## macrod2 – Mono-ADP ribosylhydrolase 2, Danio rerio [A0A140LGM4]

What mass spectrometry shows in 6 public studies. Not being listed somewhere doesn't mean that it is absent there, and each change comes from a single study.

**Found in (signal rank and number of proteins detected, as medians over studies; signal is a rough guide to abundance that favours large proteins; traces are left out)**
- sperm  #740 of 4700 (1 study)
- liver  #1600 of 5200 (1 study)
- larval trunk  #2900 of 5700 (1 study)
- atrium  #3100 of 5300 (1 study)
- larva  #3800 of 6000 (1 study)
- embryo  #4600 of 7700 (1 study)